**PE 42:9;O2**

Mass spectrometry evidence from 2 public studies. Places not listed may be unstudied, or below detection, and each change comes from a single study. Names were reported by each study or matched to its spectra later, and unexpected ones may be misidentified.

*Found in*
• BT-549 cells (Homo sapiens) — 1 study
• ileum (Mus musculus) — 1 study

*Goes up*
• eleostearic acid (25 µM, 8 h) vs vehicle, both with non-targeting siRNA [human BT-549 breast cancer cells]: 11× (n=3)
• eleostearic acid (25 µM, 8 h) vs vehicle, both with ACSL1 siRNA [human BT-549 breast cancer cells]: 7.9× (n=3)